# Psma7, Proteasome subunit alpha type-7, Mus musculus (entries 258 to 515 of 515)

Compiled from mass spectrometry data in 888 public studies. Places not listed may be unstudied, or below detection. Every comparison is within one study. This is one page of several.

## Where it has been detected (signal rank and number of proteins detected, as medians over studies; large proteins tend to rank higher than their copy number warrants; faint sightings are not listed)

* cerebral cortex; no. 660 of 4500 (15 studies, middle half 510 to 850)
* right ventricle; no. 680 of 4800 (4 studies, 450 to 990)
* colon absorptive progenitor cells; no. 400 of 1600 (1 study)
* medial prefrontal cortex; no. 480 of 2400 (1 study)
* Hoxb8-FL cells; no. 510 of 2600 (1 study)
* brain; no. 710 of 5000 (42 studies, middle half 540 to 940)
* blood plasma; no. 280 of 760 (11 studies, middle half 230 to 330)
* flexor digitorum brevis muscle; no. 420 of 1700 (1 study)
* brown adipose tissue; no. 640 of 3800 (12 studies, middle half 510 to 740)
* testis; no. 780 of 5500 (8 studies, middle half 400 to 1100)
* hypothalamus; no. 710 of 4600 (8 studies, middle half 590 to 760)
* corpus callosum; no. 750 of 5100 (2 studies, 730 to 770)
* thalamus; no. 990 of 8800 (1 study)
* hippocampal slice culture; no. 440 of 1800 (1 study)
* aortic root; no. 520 of 2400 (1 study)
* colon tuft cells; no. 300 of 830 (1 study)
* liver endothelial cells; no. 680 of 4100 (1 study)
* oocytes; no. 640 of 3600 (5 studies, 440 to 2000)
* small intestine epithelium; no. 700 of 4200 (2 studies, 510 to 880)
* bronchoalveolar lavage fluid; no. 460 of 1900 (2 studies, 260 to 660)
* B cells; no. 880 of 6800 (2 studies, 240 to 1500)
* heart; no. 670 of 3800 (30 studies, middle half 560 to 840)
* heart endothelial cells; no. 310 of 820 (1 study)
* gastrocnemius muscle; no. 600 of 3100 (6 studies, 450 to 1900)
* embryo head; no. 940 of 7400 (1 study)
* ML-1 cells; no. 920 of 7000 (1 study)
* suprachiasmatic nucleus; no. 430 of 1500 (1 study)
* feces (microbial community with Mus musculus); no. 300 of 750 (1 study)
* kidney tubules; no. 860 of 6100 (2 studies, 820 to 910)
* triceps brachii muscle; no. 500 of 2000 (1 study)
* kidney; no. 780 of 4800 (28 studies, middle half 620 to 1000)
* forearm bone; no. 900 of 6400 (1 study)
* induced regulatory T cells; no. 690 of 3800 (1 study)
* heart left ventricle; no. 670 of 3500 (6 studies, 390 to 910)
* gonadal white adipose tissue; no. 370 of 1000 (1 study)
* Paneth cells; no. 770 of 4600 (1 study)
* left ventricle; no. 800 of 4800 (5 studies, 440 to 1100)
* ventral tegmental area; no. 650 of 3200 (1 study)
* alveolar type 2 cells; no. 700 of 3700 (1 study)
* renal proximal tubule cells; no. 520 of 2000 (1 study)
* Paneth cells (Mus musculus with Salmonella enterica); no. 780 of 4600 (1 study)
* metaphase II oocytes; no. 480 of 1600 (1 study)
* colon enterocytes; no. 470 of 1500 (1 study)
* quadriceps muscle; no. 670 of 3100 (3 studies, 440 to 2200)
* prefrontal cortex; no. 930 of 5600 (4 studies, 620 to 1200)
* blood serum; no. 320 of 680 (4 studies, 170 to 480)
* podocytes; no. 930 of 5500 (2 studies, 820 to 1000)
* trachea; no. 450 of 1300 (1 study)
* cortical projection neurons; no. 480 of 1400 (1 study)
* pelvis; no. 1000 of 6100 (1 study)
* mast cells; no. 1100 of 6600 (1 study)
* visceral adipose tissue; no. 1100 of 6300 (2 studies, 380 to 1700)
* B16 cells; no. 1000 of 5600 (1 study)
* hepatocellular carcinoma tumor; no. 450 of 1100 (1 study)
* activated CD4+ T cells; no. 930 of 4600 (2 studies, 750 to 1100)
* LLC cells; no. 1000 of 5500 (1 study)
* calvaria; no. 940 of 4600 (1 study)
* Purkinje cells; no. 720 of 2600 (1 study)
* lacrimal gland; no. 540 of 1500 (1 study)
* glomerular endothelial cells; no. 910 of 4000 (1 study)
* hematopoietic stem cells; no. 560 of 1500 (3 studies, 370 to 2400)
* tibialis anterior muscle; no. 640 of 2000 (3 studies, 440 to 750)
* B16-F10 cells; no. 1300 of 7400 (1 study)
* femur; no. 900 of 3700 (2 studies, 760 to 1000)
* brain endothelial cells; no. 820 of 3100 (7 studies, 270 to 950)
* small mesenteric artery; no. 500 of 1100 (1 study)
* mesangial cells; no. 900 of 3500 (1 study)
* TtT/GF cells; no. 680 of 2000 (1 study)
* primary hepatocytes; no. 1100 of 4900 (2 studies, 420 to 1800)
* pulmonary artery smooth muscle cells; no. 750 of 2200 (1 study)
* tendon; no. 870 of 3000 (2 studies, 430 to 1300)
* motor cortex; no. 740 of 2100 (1 study)
* sperm; no. 1100 of 4200 (3 studies, 380 to 1600)
* subcutaneous adipose tissue; no. 1300 of 6200 (2 studies, 440 to 2200)
* colon epithelium (Mus musculus with Citrobacter rodentium); no. 1300 of 6300 (1 study)
* ileum (Mus musculus with Schistosoma mansoni); no. 600 of 1100 (1 study)
* circle of Willis; no. 1200 of 4000 (1 study)
* cecal contents (microbial community with Mus musculus); no. 800 of 1800 (1 study)
* aortic arch; no. 890 of 1900 (2 studies, 870 to 920)
* full-grown oocytes; no. 1200 of 3200 (2 studies, 530 to 1800)
* intestinal crypt (Paneth cell-enriched); no. 680 of 1000 (1 study)
* middle cerebral artery; no. 730 of 1100 (1 study)
* mammary xenograft tumor (Homo sapiens with Mus musculus); no. 2200 of 8100 (1 study)
* intestinal crypts; no. 1500 of 3800 (2 studies, 760 to 2300)
* hepatocytes; no. 1600 of 3900 (5 studies, 240 to 2500)
* gastric epithelial cells; no. 1800 of 4400 (1 study)
* cerebrospinal fluid; no. 1300 of 1900 (3 studies, 530 to 1300)
* cerebral microvessels; no. 1500 of 2300 (1 study)
* mixed forebrain culture; no. 2200 of 3300 (1 study)
* hippocampal graft (Homo sapiens with Mus musculus); no. 4000 of 7600 (1 study)
* mini-oocytes; no. 4000 of 6000 (1 study)

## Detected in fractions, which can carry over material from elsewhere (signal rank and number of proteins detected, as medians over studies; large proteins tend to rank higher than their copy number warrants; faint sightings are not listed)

* SCLC cells, extracellular vesicles; no. 48 of 2300 (1 study)
* brain endothelial cells, extracellular vesicles; no. 82 of 4900 (1 study)
* cortical cultures, culture medium (Mus musculus with Human alphaherpesvirus 1); no. 61 of 2600 (1 study)
* cortical cultures, culture medium; no. 71 of 2500 (1 study)
* macrophages, ribosomes; no. 59 of 1400 (1 study)
* small intestinal epithelial cells, cytosol; no. 140 of 4900 (1 study)
* testis, extracellular vesicles; no. 43 of 500 (1 study)
* mesothelial cells, cytosol; no. 130 of 4200 (1 study)
* C2C12 cells, nucleus; no. 150 of 5800 (1 study)
* C2C12 cells, extracellular vesicles; no. 46 of 540 (1 study)
* bone marrow, cytoplasm; no. 190 of 7300 (1 study)
* brain microvessels, microvascular fragments; no. 210 of 9100 (1 study)
* neocortex, 80S ribosomes; no. 110 of 2200 (1 study)
* gonadal white adipocytes, culture medium; no. 210 of 6900 (1 study)
* hepatic stellate cells, cytosol; no. 150 of 3100 (1 study)
* bone marrow-derived macrophages, culture medium; no. 94 of 1200 (1 study)
* stem cells, chromatin; no. 180 of 4300 (1 study)
* embryonic tissues, ribosomes; no. 67 of 570 (1 study)
* embryonic fibroblasts, culture medium; no. 150 of 2300 (2 studies, 130 to 160)
* lung, extracellular vesicles; no. 170 of 2600 (1 study)
* bone marrow-derived macrophages, extracellular vesicles; no. 100 of 830 (1 study)
* embryonic fibroblasts, cytoplasm; no. 160 of 2000 (1 study)
* AML12 cells, extracellular vesicles; no. 54 of 240 (1 study)
* cancer-associated fibroblasts, culture medium; no. 210 of 3400 (1 study)
* hippocampus, cytosol; no. 340 of 7800 (1 study)
* hepatocytes, culture medium; no. 150 of 1400 (1 study)
* MH-S cells, extracellular vesicles; no. 260 of 4300 (1 study)
* bone marrow c-Kit+ cells, culture medium; no. 130 of 1000 (1 study)
* cerebral cortex, cytosol; no. 370 of 8200 (1 study)
* MC3T3-E1 cells, matrix vesicles; no. 160 of 1600 (1 study)
* C2C12 myotubes, culture medium; no. 150 of 1200 (1 study)
* brain, extracellular vesicles; no. 210 of 2300 (2 studies, 180 to 240)
* pancreatic cancer cells, culture medium; no. 230 of 2800 (1 study)
* C2C12 cells, cytoplasm; no. 380 of 6900 (1 study)
* skeletal muscle, cytosol; no. 180 of 1500 (1 study)
* blood plasma, extracellular vesicles; no. 190 of 1700 (2 studies, 62 to 310)
* brain endothelial cells, culture medium; no. 210 of 2000 (1 study)
* embryonic stem cells, cytosol; no. 270 of 3300 (1 study)
* forebrain, ribosome-enriched fraction; no. 100 of 400 (1 study)
* neocortex, polysomes; no. 220 of 2000 (1 study)
* liver, post-nuclear supernatant; no. 310 of 3800 (1 study)
* Neuro-2a cells, soluble fraction; no. 180 of 1300 (1 study)
* 9091 pancreatic cancer cells, culture medium; no. 270 of 2700 (1 study)
* RAW264.7 cells, culture medium; no. 140 of 680 (1 study)
* pancreas, soluble fraction; no. 330 of 4000 (1 study)
* astrocytes, culture medium; no. 310 of 3400 (1 study)
* liver, membranes; no. 320 of 3500 (1 study)
* bone marrow neutrophils, neutrophil extracellular traps (Mus musculus with SFTS virus); no. 360 of 4200 (1 study)
* fibroblasts, culture medium; no. 250 of 1900 (2 studies, 200 to 300)
* cortical neuron soma, soma; no. 440 of 5800 (1 study)
* liver, extracellular vesicles; no. 210 of 1400 (1 study)
* embryonic stem cells, ribosome-associated proteins; no. 160 of 730 (1 study)
* Tm1 cells, culture medium; no. 180 of 940 (1 study)
* cortical neurons, axons; no. 200 of 1100 (1 study)
* retina, membranes; no. 390 of 4200 (1 study)
* Melan-a cells, culture medium; no. 180 of 850 (1 study)
* MC38 cells, culture medium; no. 260 of 1800 (1 study)
* frontal cortex, synaptosomes; no. 340 of 3000 (1 study)
* small intestine, extracellular vesicles; no. 190 of 900 (1 study)
* heart left ventricle, soluble fraction; no. 390 of 3800 (1 study)
* 3T3-J2 fibroblasts, culture medium; no. 210 of 1100 (1 study)
* cerebellar neurons, axons; no. 220 of 1100 (1 study)
* skeletal muscle, soluble fraction; no. 360 of 3100 (1 study)
* embryonic stem cells, ribosome pellet; no. 180 of 730 (1 study)
* cortical neurons, membranes; no. 290 of 1900 (1 study)
* embryonic fibroblasts, membranes; no. 410 of 3700 (1 study)
* liver, cytoplasm; no. 560 of 6600 (1 study)
* splenic dendritic cells, intracellular compartment; no. 260 of 1500 (1 study)
* bone marrow neutrophils, neutrophil extracellular traps; no. 470 of 4600 (1 study)
* cortical neuron neurites, neurites; no. 470 of 4500 (1 study)
* primary myoblasts, cytoplasm; no. 440 of 3800 (1 study)
* gastrocnemius muscle, soluble fraction; no. 460 of 4300 (1 study)
* mesothelial cells, membranes; no. 550 of 6000 (1 study)
* pancreatic cancer cell lines, culture medium; no. 180 of 650 (1 study)
* retina photoreceptor segments, photoreceptor segments; no. 410 of 3000 (1 study)
* small intestinal epithelial cells, membranes; no. 610 of 6400 (1 study)
* lung, soluble fraction; no. 370 of 1900 (1 study)
* placenta, extracellular vesicles; no. 300 of 1200 (1 study)
* adipocytes, extracellular vesicles; no. 280 of 1000 (1 study)
* induced regulatory T cells, cell surface; no. 420 of 2400 (1 study)
* 8661 pancreatic cancer cells, culture medium; no. 470 of 2600 (1 study)
* primary hepatocytes, culture medium; no. 500 of 2900 (1 study)
* lung, insoluble fraction; no. 420 of 2000 (1 study)
* hippocampus, P2 membrane fraction; no. 520 of 2900 (1 study)
* iKras PDAC cells, OOPS organic phase; no. 510 of 2600 (1 study)
* T-cell blasts, T-cell immunological synaptosomes; no. 580 of 3300 (1 study)
* retina outer nuclear layer, outer nuclear layer; no. 570 of 3200 (1 study)
* bone marrow, membranes; no. 990 of 8500 (1 study)
* T-cell blasts, exosomes; no. 620 of 3100 (1 study)
* hepatic stellate cells, membranes; no. 710 of 3900 (1 study)
* tail tendon, soluble fraction; no. 580 of 2600 (1 study)
* cerebral cortex, synaptosomes; no. 950 of 6400 (2 studies, 800 to 1100)
* striatum, synaptic membranes; no. 590 of 2400 (1 study)
* E0771 LM2 cells, plasma membrane; no. 700 of 3300 (1 study)
* skeletal muscle, insoluble fraction; no. 520 of 1800 (1 study)
* hippocampus, synaptosomes; no. 870 of 4800 (5 studies, 600 to 1000)
* striatum synaptosomes, synaptosomes; no. 640 of 2500 (1 study)
* J774 macrophages, light membranes; no. 710 of 3100 (1 study)
* brain, membranes; no. 600 of 2300 (2 studies, 290 to 920)
* GT1-7 cells, light organelle pellet; no. 760 of 3500 (1 study)
* synaptosomes; no. 720 of 3000 (1 study)
* striatum, synaptosomes; no. 1200 of 7800 (1 study)
* brain and spinal cord, myelin; no. 940 of 4400 (1 study)
* dermal microvascular endothelial cells, extracellular vesicles; no. 820 of 3300 (1 study)
* brain, synaptic vesicles; no. 790 of 3100 (1 study)
* embryonic stem cells, nuclear extract; no. 740 of 2700 (1 study)
* GT1-7 cells, mitochondria; no. 860 of 3400 (1 study)
* embryonic stem cells, nucleus; no. 1100 of 5400 (2 studies, 270 to 2000)
* lung, nuclear extract; no. 1300 of 7400 (1 study)
* inferior colliculus, synaptosome-enriched P2 fraction; no. 1100 of 4700 (1 study)
* embryonic stem cells, chromatin; no. 1500 of 7900 (1 study)
* heart, membranes; no. 1100 of 3800 (2 studies, 790 to 1300)
* liver, nuclear extract; no. 1400 of 6500 (1 study)
* cerebral cortex, synaptoneurosomes; no. 1800 of 8600 (1 study)
* kidney, nuclear extract; no. 1700 of 7200 (1 study)

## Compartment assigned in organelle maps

* proteasome; kidney, liver, tibialis anterior muscle, E14TG2a cells
* cytosol; RAW264.7 cells

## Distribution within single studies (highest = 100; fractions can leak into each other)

* liver 100, brain 55, kidney 49
* thymus 100, spleen 93, lung 41, kidney 14
* liver 100, brain 58, kidney 56
* fractions of neural stem cells: cytosol 100, whole 52, nucleus 14
* fractions of 4T1 cells: 2800 g pellet 100, large extracellular vesicles 77, small extracellular vesicles 70, motile vesicles 46, down to blebbisomes 37

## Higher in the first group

* low-quality vs standard-quality feeder layer, medium at 16 h, in conditioned medium of lethally irradiated mouse 3T3-J2 fibroblast feeder cells: 1.9× (n=3)
* obese vs lean mice, SEC-isolated AdEVs, in adipocyte-derived extracellular vesicles from epididymal white adipose tissue of male C57BL/6J mice, isolated by size-exclusion chromatography: 3.1× (n=4)
* blastocyst vs full-grown oocyte, in blastocysts from C57BL/6J female x PWK/PhJ male mice, cultured in vitro from 8-cell embryos vs full-grown oocytes of C57BL/6J female mice: 1.9× (n=2)
* Candida albicans infection vs naive, in wild-type mice, in blood plasma of C57BL/6J wild-type mice: 2.2× (n=6)
* yeast infection (72 h) vs naive, in wild-type mice, in blood plasma of 8-week-old C57BL/6J wild-type mice: 2.2× (n=6)
* 5 days after Trypanosoma brucei brucei infection vs before infection, in haptoglobin-knockout mice, in blood plasma of haptoglobin-knockout mice: 2.1× (n=4)
* malaria-associated ARDS at 9 days post-infection vs uninfected control, in TCA/acetone-precipitated serum of adult male DBA/2 mice: 3× (n=4)
* RAPIDASH eluate vs sucrose cushion pellet, in ribosome-associated proteins enriched by RAPIDASH from mouse E14 embryonic stem cells vs ribosome-containing sucrose cushion pellet from mouse E14 embryonic stem cells: 1.3× (n=3)
* heterozygous Chchd10 mutant knock-in vs wild type, in heart tissue of mice: 1.4× (n=4)
* hepatocyte-specific Atg7 knockout vs control, in cytoplasmic fraction of livers from 3-month-old C57BL/6 mice: 1.8×
* hepatocyte Atg7 knockout with p62 S351A vs control, in cytoplasmic fraction of livers from 3-month-old C57BL/6 mice: 1.6×
* IgE, IL-4 and IL-33 vs untreated, in cultured primary mouse mast cells: 1.5× (n=4)
* day 21 vs day 7 of osteogenic differentiation, in matrix vesicles isolated from extracellular matrix of MC3T3-E1 mouse osteoblast cultures: 1.7× (n=3)

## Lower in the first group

* obese vs lean mice, ultracentrifugation-isolated AdEVs, in adipocyte-derived extracellular vesicles from epididymal white adipose tissue of male C57BL/6J mice, isolated by ultracentrifugation: 1.7× (n=4)
* 3 months vs 1 month old, wild type, in crude synaptic vesicle fraction from brains of mice: 1.4× (n=3)
* 12 weeks high-fat diet vs chow diet, in wild type, in brown adipose tissue of mice: 1.5× (n=4)
* CD3/CD28 activation for 48 h vs non-stimulated, empty vector, in primary CD4+ T cells from mice transduced with an empty vector: 1.5× (n=4)
* CYLD-deficient vs wild-type, day 3 of reprogramming, in mouse embryonic fibroblasts and early iPSC colonies during reprogramming with Yamanaka factors: 1.8× (n=3)
* CYLD-deficient vs wild-type, day 4 of reprogramming, in mouse embryonic fibroblasts and early iPSC colonies during reprogramming with Yamanaka factors: 2.3× (n=3)
* Coxiella burnetii infection vs uninfected, in extracellular vesicles from J774 mouse macrophage cultures: 1.6×
* p62 T352A knock-in vs p62 wild type, both with hepatocyte Atg7 knockout, in cytoplasmic fraction of livers from 3-month-old C57BL/6 mice: 1.5×
* 4F mini-oocytes (day 21) vs in vivo fully grown oocytes, in oocyte-like cells (mini-oocytes) induced in culture from mouse embryonic stem cells vs fully grown oocytes collected from ovaries of mice: 5.6× (n=3)
* 8F mini-oocytes (day 21) vs in vivo fully grown oocytes, in oocyte-like cells (mini-oocytes) induced in culture from mouse embryonic stem cells vs fully grown oocytes collected from ovaries of mice: 3.2× (n=3)
* female vs male, in aged mice, in tear fluid of C57BL/6 mice: 1.7× (n=9)

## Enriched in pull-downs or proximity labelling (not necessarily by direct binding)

* anti-mVenus IP of CPEB1-mVenus vs IgG control IP, in immunoprecipitates from mouse C2C12 myoblasts transfected with CPEB1-mVenus: quantified only in WT CPEB1 IP (n=2)
* doxycycline-induced V2 complementation vs no doxycycline, in BiCAP GFP-trap pull-downs of FAM134B1-Venus fragment complexes from C2C12 myotubes: 2.5× (n=4)
* FAM134B1/FAM134B2 complex pull-down vs uninduced control, in BiCAP GFP-trap pull-downs of FAM134B1-Venus fragment complexes from C2C12 myotubes: 2.5× (n=4)
* TUBA4A pull-down vs GFP alone, in affinity pull-downs from cultured mouse cells: quantified only in TUBA4A bait (n=8)
* RACK2 pull-down vs beads without RACK2, in pull-downs with avidin beads from mouse liver lysate: 64× (n=2)
* p100-AmotL2 BioID vs empty vector BioID, both with biotin, in biotin-treated BioID pull-downs from mouse MS1 endothelial cells: quantified only in p100-AmotL2 (n=3)

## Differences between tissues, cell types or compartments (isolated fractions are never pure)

* MoVes vs large EVs, in extracellular vesicles from mouse 4T1 breast cancer cells: 1.9× lower (n=3)
* brain capillary fraction vs whole brain lysate, in Mus musculus: 3.1× lower (n=4)
* cTECs vs mTECs, in Mus musculus: 1.4× higher (n=3)
* kidney vs liver, ZT10, in Mus musculus nuclear extract: 2.1× lower (n=3)
* liver vs brain, in Mus musculus: 1.8× higher (n=2)
* liver vs brain, in Mus musculus: 1.7× higher (n=2)
* lung vs kidney, in Mus musculus: 2.5× higher (n=3)
* lung vs liver, in Mus musculus membranes: 1.8× higher (n=3)
* nucleus vs whole cell input, in mouse neural stem cells: 3.9× lower (n=4)
* nucleus vs cytosol, in mouse neural stem cells: 7.4× lower (n=4)
* outer nuclear layer vs photoreceptor segments, in control mice, in Mus musculus: 1.7× lower (n=6)
* epithelial cell-enriched fraction vs whole jejunum tissue, in Mus musculus: 1.7× lower (n=9)
* TIS vs parental cell lysate, in Mus musculus T-cell blasts: 1.7× lower (n=3)
* TIS vs parental cell lysate, in Mus musculus T-cell blasts: 1.6× lower (n=3)

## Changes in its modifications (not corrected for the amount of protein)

* Y153 phosphotyrosine (Q9Z2U0): Fgfr2 lacking exon 18 vs full-length Fgfr2, in mouse NMuMG mammary epithelial cells stably expressing the indicated construct: 1.7× higher (n=3)